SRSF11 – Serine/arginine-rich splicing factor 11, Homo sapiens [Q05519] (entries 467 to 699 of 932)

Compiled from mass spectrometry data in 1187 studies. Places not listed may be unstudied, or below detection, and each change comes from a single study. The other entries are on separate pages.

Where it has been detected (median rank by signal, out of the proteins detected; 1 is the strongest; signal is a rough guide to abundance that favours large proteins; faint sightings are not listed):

- placental villi (Homo sapiens with Zika virus)	rank 1500 of 3200 (1 study)
- MDA-MB-231 cells	rank 1800 of 4700 (35 studies, middle half 1400 to 2000)
- WM239A cells	rank 2200 of 7200 (1 study)
- neuroblastoma cells	rank 1600 of 3800 (1 study)
- A549 cells (Homo sapiens with Influenza B virus)	rank 1900 of 5300 (1 study)
- Capan-2 cells	rank 1600 of 3700 (2 studies, 1300 to 1900)
- NB1 cells	rank 2400 of 8300 (2 studies, 1600 to 3200)
- naive pluripotent stem cells	rank 1700 of 4300 (1 study)
- keratinocytes	rank 1700 of 4100 (6 studies, 1300 to 2600)
- urothelial cells	rank 2300 of 7500 (1 study)
- osteosarcoma cells	rank 2200 of 7100 (1 study)
- HFFF-TERT fibroblasts	rank 2200 of 6900 (2 studies, 2100 to 2300)
- bone marrow plasma cells	rank 1900 of 4900 (2 studies, 1800 to 1900)
- BxPC-3 cells	rank 1300 of 2400 (1 study)
- urothelial cells (Homo sapiens with BK polyomavirus)	rank 2300 of 7500 (1 study)
- pancreatic tumor epithelium	rank 1500 of 3200 (1 study)
- iPSC-derived macrophages	rank 1900 of 5300 (3 studies, 700 to 2000)
- teratoma	rank 1600 of 3400 (1 study)
- iPSC-derived midbrain dopaminergic neurons	rank 2200 of 6800 (2 studies, 2000 to 2500)
- UM-UC-3 cells	rank 1700 of 4100 (2 studies, 1700 to 1800)
- NALM-6 cells	rank 2400 of 8100 (1 study)
- SUIT-2 cells	rank 1300 of 2500 (1 study)
- HK-2 cells (Homo sapiens with Severe acute respiratory syndrome coronavirus 2)	rank 1800 of 4300 (1 study)
- SK-MEL-147 cells	rank 2400 of 8000 (1 study)
- A549 cells (Homo sapiens with Simian adenovirus Y25 with Severe acute respiratory syndrome coronavirus 2)	rank 2200 of 6400 (1 study)
- HFE cells	rank 1100 of 1700 (1 study)
- trophoblast stem cells	rank 2000 of 5200 (2 studies, 1600 to 2300)
- JeKo-1 cells	rank 2000 of 5500 (1 study)
- NCI-H2030 cells	rank 2000 of 5600 (2 studies, 1600 to 2500)
- MRC-5 cells	rank 1900 of 4700 (2 studies, 1400 to 2400)
- H1688 cells	rank 1300 of 2200 (1 study)
- 786-O cells	rank 1200 of 1900 (2 studies, 900 to 1500)
- regulatory T cells	rank 1500 of 3100 (1 study)
- granulosa cells	rank 1900 of 4600 (3 studies, 1800 to 2200)
- A549 cells (Homo sapiens with Severe acute respiratory syndrome coronavirus 2)	rank 1900 of 4500 (3 studies, 1300 to 2900)
- NCI-H929 cells	rank 2600 of 8500 (1 study)
- OCI cells	rank 1500 of 2900 (1 study)
- NUGC cells	rank 1300 of 2200 (1 study)
- UMRC-2 cells	rank 1400 of 2400 (1 study)
- HFFF-TERT fibroblasts (Homo sapiens with human cytomegalovirus)	rank 2100 of 5800 (1 study)
- neutrophils	rank 1800 of 3900 (2 studies, 1500 to 2000)
- CFPAC-1 cells	rank 1300 of 2300 (1 study)
- intestinal organoid monolayers (Homo sapiens with microbial community)	rank 2200 of 6300 (1 study)
- colon goblet cells	rank 2300 of 6800 (1 study)
- glioblastoma tumor	rank 1600 of 3100 (1 study)
- LPS141 cells	rank 2300 of 6600 (1 study)
- HFFF2 cells	rank 2300 of 6700 (1 study)
- RH36 cells	rank 1800 of 4300 (1 study)
- adipose-derived stem cells	rank 1600 of 3100 (1 study)
- renal proximal tubular epithelial cells	rank 2500 of 7500 (1 study)
- lung tumor	rank 2000 of 4700 (5 studies, 1400 to 4400)
- cervical squamous cell carcinoma cells	rank 2300 of 6300 (1 study)
- stem cell-derived cerebral organoids	rank 2100 of 5600 (1 study)
- HepAD38 cells	rank 1900 of 4400 (1 study)
- AC16 cells (Homo sapiens with Severe acute respiratory syndrome coronavirus 2)	rank 1900 of 4400 (1 study)
- skeletal muscle myotubes	rank 1700 of 3600 (1 study)
- KBM-7 cells	rank 2500 of 7500 (1 study)
- A549-hACE2 cells	rank 2400 of 6700 (1 study)
- fibroblasts (Homo sapiens with human cytomegalovirus)	rank 2300 of 6600 (1 study)
- adrenal gland	rank 2300 of 6300 (3 studies, 1500 to 4300)
- cerebellum	rank 1800 of 3900 (1 study)
- proximal tubular epithelial cells	rank 2300 of 6400 (1 study)
- NCI-H1975 cells	rank 2100 of 5500 (2 studies, 1000 to 3200)
- tumor pericytes	rank 2200 of 5600 (1 study)
- Huh7 cells (Homo sapiens with Poliovirus)	rank 1200 of 1800 (1 study)
- CD3+ T cells	rank 1600 of 3100 (1 study)
- esophagus	rank 2200 of 5800 (3 studies, 1500 to 2800)
- carotid atherosclerotic plaque	rank 1900 of 4400 (1 study)
- RPTEC/TERT1 cells	rank 1700 of 3300 (2 studies, 1600 to 1800)
- cultured breast cell line	rank 2400 of 6900 (1 study)
- bronchial epithelial cells	rank 2000 of 4600 (2 studies, 1900 to 2000)
- vertebra	rank 2200 of 5700 (1 study)
- breast cell lines	rank 1400 of 2300 (1 study)
- valve interstitial cells	rank 2500 of 7600 (1 study)
- GAMG cells	rank 2500 of 7000 (2 studies, 2200 to 2700)
- BT12 cells	rank 1400 of 2400 (1 study)
- A549-hACE2 cells (Homo sapiens with Severe acute respiratory syndrome coronavirus 2)	rank 2400 of 6700 (1 study)
- PANC-1 and stellate cell co-culture	rank 1400 of 2200 (1 study)
- prostate	rank 1500 of 2500 (3 studies, 1500 to 1800)
- renal proximal tubular epithelial cells (Homo sapiens with BK polyomavirus)	rank 2600 of 7500 (1 study)
- A549 cells (Homo sapiens with Human adenovirus C serotype 5)	rank 2200 of 5600 (1 study)
- MO3.13 cells	rank 1300 of 2000 (1 study)
- conventional CD4+ T cells	rank 1600 of 3000 (1 study)
- bronchial epithelial cells (Homo sapiens with Severe acute respiratory syndrome coronavirus 2)	rank 2200 of 5400 (1 study)
- glioblastoma primary cells	rank 1700 of 3200 (1 study)
- TEX cells	rank 2500 of 6800 (1 study)
- PL45 cells	rank 1500 of 2500 (1 study)
- Ewing sarcoma xenograft tumors (Homo sapiens with Mus musculus)	rank 2300 of 5600 (1 study)
- HFFF2 cells (Homo sapiens with Human betaherpesvirus 5)	rank 2500 of 6800 (1 study)
- 2102Ep cells	rank 1700 of 3200 (1 study)
- C3A cells	rank 1800 of 3400 (1 study)
- intestinal epithelial cell monolayers	rank 2200 of 5500 (1 study)
- monocyte-derived dendritic cells	rank 1400 of 2100 (1 study)
- HCCLM3 cells	rank 2300 of 5800 (1 study)
- GSC456 glioblastoma stem cells	rank 2500 of 7000 (1 study)
- frontal lobe	rank 1700 of 3000 (1 study)
- occipital cortex	rank 1900 of 3800 (1 study)
- neuroepithelial stem cells	rank 1700 of 3200 (1 study)
- enteroids	rank 2500 of 6300 (1 study)
- endothelial cells	rank 1600 of 2700 (2 studies, 340 to 2900)
- TT cells	rank 2800 of 8100 (1 study)
- 451Lu cells	rank 2000 of 4000 (1 study)
- ReN-derived astrocytes	rank 1500 of 2300 (1 study)
- dermal lymphatic endothelial cells	rank 2100 of 4600 (1 study)
- epidermis of skin equivalent	rank 1900 of 3700 (1 study)
- cerebral cortex	rank 1900 of 3800 (2 studies, 490 to 3400)
- cortical organoids	rank 2200 of 4900 (3 studies, 2000 to 2500)
- bone marrow mesenchymal stromal cells	rank 2400 of 5800 (1 study)
- thyroid gland	rank 2000 of 4100 (2 studies, 1900 to 2100)
- H1944 cells	rank 1600 of 2700 (1 study)
- LN-18 cells	rank 1500 of 2300 (1 study)
- limbal epithelial stem cells	rank 2000 of 4100 (1 study)
- melanoma tumor	rank 1700 of 2700 (1 study)
- melanoma	rank 2800 of 7300 (3 studies, 2000 to 4000)
- H226 cells	rank 1800 of 3100 (1 study)
- alveolar type 2 epithelial cells	rank 1600 of 2600 (1 study)
- Patu-T cells	rank 1700 of 2800 (1 study)
- epidermis	rank 1700 of 2600 (1 study)
- giant cell tumor of bone cells	rank 2700 of 7000 (1 study)
- HepaRG cells	rank 1600 of 2300 (2 studies, 1500 to 1600)
- MDA-MB-231-LM2 cells	rank 2400 of 5600 (1 study)
- MEL202 R625G-DEG cells	rank 2900 of 7900 (1 study)
- low-density neutrophils	rank 1900 of 3200 (1 study)
- skeletal muscle	rank 2300 of 4900 (2 studies, 1500 to 3100)
- WM-266-4 cells	rank 1600 of 2500 (1 study)
- myoblasts	rank 1900 of 3400 (1 study)
- myoblasts (Homo sapiens with Zika virus)	rank 1900 of 3300 (1 study)
- stem cell-derived cardiomyocyte aggregates	rank 2100 of 4000 (1 study)
- C-28/I2 cells	rank 2100 of 3800 (1 study)
- retinal pigment epithelium	rank 2800 of 7100 (1 study)
- H1792 cells	rank 1800 of 2900 (1 study)
- lung	rank 2100 of 4000 (8 studies, middle half 2000 to 2200)
- LGG275 astrocytoma cells	rank 2500 of 5300 (1 study)
- activated CD4+ T cells	rank 2000 of 3400 (1 study)
- HBLAK cells	rank 1700 of 2400 (1 study)
- GP2d cells	rank 2700 of 6200 (1 study)
- induced regulatory T cells	rank 2000 of 3500 (1 study)
- oral squamous cell carcinoma	rank 2300 of 4600 (1 study)
- epidermal keratinocytes	rank 2000 of 3400 (2 studies, 1900 to 2100)
- CHLA-266 cells	rank 1800 of 2700 (1 study)
- exocrine pancreas	rank 2700 of 5800 (2 studies, 2200 to 3200)
- parietal cortex	rank 2100 of 3700 (1 study)
- craniopharyngioma	rank 2100 of 3600 (1 study)
- jejunal enteroids	rank 2900 of 6700 (1 study)
- pancreatic tumor	rank 3200 of 8200 (2 studies, 2600 to 3900)
- cardiac organoids	rank 2600 of 5200 (2 studies, 1600 to 3500)
- Tig120 fibroblasts	rank 2100 of 3500 (1 study)
- pancreatic cancer cell lines	rank 2100 of 3500 (1 study)
- UPMD2 cells	rank 2000 of 3200 (1 study)
- OE33 cells	rank 2600 of 5500 (1 study)
- primary hepatocytes	rank 2600 of 5400 (2 studies, 2500 to 2800)
- bone marrow mesenchymal progenitor cells	rank 2100 of 3500 (1 study)
- Hs 766T cells	rank 1900 of 2700 (1 study)
- coronary artery smooth muscle cells	rank 2300 of 4000 (1 study)
- MCF7-TR cells	rank 2100 of 3100 (1 study)
- luminal progenitor cells	rank 2800 of 5800 (1 study)
- patient-derived tumoroids	rank 3000 of 6600 (1 study)
- bile duct	rank 2500 of 4600 (1 study)
- subcutaneous adipose tissue	rank 2600 of 4800 (2 studies, 1900 to 3200)
- cultured cancer cells	rank 3400 of 8300 (1 study)
- cytotrophoblast progenitor cells	rank 2000 of 2900 (1 study)
- SK-HEP-1 cells	rank 2300 of 3600 (1 study)
- urinary bladder	rank 2600 of 4600 (1 study)
- HFF-1 cells (Homo sapiens with Monkeypox virus)	rank 2100 of 3000 (1 study)
- CuFi-5 cells	rank 2300 of 3700 (1 study)
- jejunal enterocytes	rank 3000 of 6200 (1 study)
- high-grade glioma	rank 2200 of 3500 (2 studies, 1300 to 3100)
- colon	rank 2600 of 4600 (4 studies, 1800 to 2900)
- foreskin fibroblasts	rank 2700 of 4900 (2 studies, 1700 to 3700)
- differentiated neurons	rank 2200 of 3200 (1 study)
- microglia	rank 3300 of 7200 (1 study)
- UPMM3 cells	rank 2200 of 3200 (1 study)
- colon mucosa	rank 2600 of 4600 (2 studies, 2600 to 2700)
- honeycomb cyst airway	rank 2300 of 3500 (1 study)
- liver	rank 2800 of 5300 (9 studies, middle half 2200 to 3400)
- BLM cells	rank 3400 of 7700 (1 study)
- HFF cells infected with parasites (Toxoplasma gondii with Homo sapiens)	rank 2500 of 4000 (1 study)
- CD4+ CAR-T cells	rank 2800 of 5100 (1 study)
- skull	rank 2800 of 5100 (1 study)
- meibomian gland carcinoma cells	rank 2400 of 3800 (1 study)
- myotubes	rank 2400 of 3500 (2 studies, 1400 to 3300)
- gingival fibroblasts (Homo sapiens with Human alphaherpesvirus 1)	rank 2900 of 5200 (1 study)
- temporal lobe	rank 2500 of 3800 (1 study)
- SK-MEL-2 cells	rank 3600 of 8000 (1 study)
- Huh7 cells (Homo sapiens with MERS coronavirus)	rank 3300 of 6900 (1 study)
- dentate gyrus	rank 2800 of 4900 (1 study)
- cardiac fibroblasts	rank 2600 of 3900 (1 study)
- hepatic stellate cells	rank 3300 of 6400 (1 study)
- brain	rank 2900 of 4500 (2 studies, 2500 to 3300)
- osteoblasts	rank 3600 of 7100 (1 study)
- jejunal mucosa	rank 3500 of 6400 (1 study)
- liver sinusoidal endothelial cells	rank 3700 of 6800 (1 study)
- left ventricle	rank 3200 of 5000 (1 study)
- vertebra bone marrow	rank 3300 of 5400 (1 study)
- MFM223 and MDA-MB-231 cells	rank 3700 of 6900 (1 study)
- prefrontal cortex	rank 4200 of 8500 (1 study)
- liver spheroids	rank 3500 of 5900 (1 study)
- SCaBER cells	rank 3300 of 5400 (1 study)
- bone marrow mesenchymal stem cells	rank 3400 of 5500 (2 studies, 2700 to 4100)
- kidney tubulointerstitium	rank 3800 of 6800 (1 study)
- THP-1 macrophages (Homo sapiens with Vaccinia virus)	rank 3900 of 7200 (1 study)
- left atrium	rank 3400 of 5300 (1 study)
- right atrium	rank 3400 of 5300 (1 study)
- bladder cancer cell lines	rank 3200 of 4900 (1 study)
- pelvis	rank 3600 of 5400 (1 study)
- 2-cell embryo	rank 3800 of 6100 (1 study)
- Huh7 cells (Homo sapiens with SARS coronavirus)	rank 4000 of 6500 (1 study)
- synovial membrane	rank 4400 of 7000 (1 study)
- white matter	rank 4500 of 6900 (1 study)
- thoracic aorta	rank 4700 of 6800 (1 study)
- metastatic pancreatic ductal adenocarcinoma tumor	rank 4800 of 7000 (1 study)

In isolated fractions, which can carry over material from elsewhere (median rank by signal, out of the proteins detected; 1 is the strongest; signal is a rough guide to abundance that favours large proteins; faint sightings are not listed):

- KU812 cells, RNA-binding proteome	rank 82 of 1400 (1 study)
- RPE1 cells, DNA-protein cross-links	rank 100 of 2200 (1 study)
- engineered vascular tissue, ECM-enriched extract (guanidine)	rank 260 of 7800 (1 study)
- BEAS-2B cells, nucleus	rank 270 of 3600 (1 study)
- T128 cells, cell surface	rank 240 of 2800 (1 study)
- MDA-MB-231 cells, nucleus	rank 320 of 4600 (1 study)
- HEK293F cells, nucleus	rank 340 of 5100 (1 study)
- engineered vascular tissue, soluble extract	rank 560 of 8100 (1 study)
- HEK293 cells, exported nanoparticle-condensate complexes	rank 320 of 2500 (1 study)
- SU-DHL-5 cells, chromatin	rank 380 of 3400 (1 study)
- Huh7 cells, polysomes (Homo sapiens with Dengue virus)	rank 200 of 880 (1 study)
- U2OS cells, SDS-insoluble fraction	rank 220 of 1000 (1 study)
- virions (Zaire ebolavirus with Homo sapiens)	rank 400 of 3300 (1 study)
- naive pluripotent stem cells, chromatin	rank 530 of 5600 (1 study)
- HD-MB03 cells, nucleus	rank 340 of 2200 (1 study)
- fibroblasts, nucleus (Homo sapiens with Murine respirovirus)	rank 610 of 6600 (1 study)
- SH-SY5Y cells, cell surface	rank 360 of 2300 (1 study)
- myeloma plasma cells, cell surface	rank 340 of 2000 (1 study)
- U2OS cells, nucleus	rank 360 of 2300 (2 studies, 340 to 400)
- KBM-7 cells, chromatin	rank 450 of 3200 (1 study)
- brain microvascular endothelial cells, extracellular vesicles	rank 430 of 2900 (1 study)
- Huh7 cells, polysomes (Homo sapiens with Zika virus)	rank 250 of 960 (1 study)